## Arabidopsis thaliana At1g15060 – Alpha/beta hydrolase family protein [AT1G15060]

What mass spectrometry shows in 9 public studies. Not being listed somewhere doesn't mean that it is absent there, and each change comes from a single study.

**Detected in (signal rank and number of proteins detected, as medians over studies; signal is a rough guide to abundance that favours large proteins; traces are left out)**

- seed [no. 2100 of 7800 (1 study)]
- leaf [no. 2000 of 3700 (1 study)]
- leaf epidermis (Arabidopsis thaliana with Fusarium graminearum) [no. 2100 of 3600 (1 study)]
- seedling [no. 2800 of 5500 (2 studies, 2600 to 3100)]
- whole plant [no. 5100 of 10000 (1 study)]

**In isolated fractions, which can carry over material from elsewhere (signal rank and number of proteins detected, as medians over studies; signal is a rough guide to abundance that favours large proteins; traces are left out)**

- cell suspension culture, soluble fraction [no. 1500 of 6000 (1 study)]

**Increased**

- nitrogen starvation vs control with nitrogen, in atg8 nine-gene mutant, in Arabidopsis thaliana plants: 2.2x (n=4)

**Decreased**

- imbibed (48 h) vs freshly harvested seeds, polysomal fraction, in seeds of Arabidopsis thaliana accession Col-0: 3.3x (n=3)
- 150 mM NaCl for 2 days vs untreated, in Col-0, in seedlings of Arabidopsis thaliana Col-0: 1.7x (n=3)